**DG 40:2**

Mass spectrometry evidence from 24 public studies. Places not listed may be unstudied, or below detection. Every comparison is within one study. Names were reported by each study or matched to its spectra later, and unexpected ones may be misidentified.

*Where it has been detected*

- liver (Mus musculus)  5 studies
- Huh-7 Lok cells (Homo sapiens)  2 studies
- sciatic nerve (Mus musculus)  2 studies
- eggs (Aedes albopictus)  1 study
- Huh7 cells (Homo sapiens)  1 study
- prostate (Homo sapiens)  1 study
- 22Rv1 cells (Homo sapiens)  1 study
- BE(2) cells (Homo sapiens)  1 study
- CHLA-122 cells (Homo sapiens)  1 study
- CHLA-15 cells (Homo sapiens)  1 study
- hepatocytes (Homo sapiens)  1 study
- HEK293T cells (Homo sapiens)  1 study
- Hep3B cells (Homo sapiens)  1 study
- dorsal root ganglion (Mus musculus)  1 study
- blood plasma (Mus musculus)  1 study
- epididymal adipose tissue (Mus musculus)  1 study
- cerebral cortex (Mus musculus)  1 study
- skeletal muscle (Mus musculus)  1 study
- cecum (Mus musculus)  1 study
- cecum (Mus musculus with Bacteroides thetaiotaomicron)  1 study
- kidney (Mus musculus)  1 study
- inguinal adipose tissue (Mus musculus)  1 study
- perigonadal adipose tissue (Mus musculus)  1 study
- blood plasma (Rattus norvegicus)  1 study
- supraspinatus muscle (Rattus norvegicus)  1 study
- distal colon (Rattus norvegicus)  1 study
- liver (Rattus norvegicus)  1 study

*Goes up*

- oleic acid (24 h) vs basal medium, in wild-type PNPLA3 cells — human Hep3B cells expressing wild-type PNPLA3 — 3.8× (n=12)
- oleic acid (24 h) vs basal medium, in PNPLA3(I148M) cells — human Hep3B cells expressing PNPLA3(I148M) — 5× (n=12)
- fatty acid-enriched medium vs untreated — cultured primary human hepatocytes — 5.9× (n=4)
- neonatal bisphenol A vs vehicle, measured at 70 days — liver of 70-day-old male Sprague Dawley rats — 2.8× (n=5)

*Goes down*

- high-fat diet vs control diet, at 16 weeks — blood plasma of male C57BL/6 mice — 2.8× (n=10)
- aged (112 weeks) vs young (8 weeks) — liver of male C57BL/6J mice — 4.1× (n=5)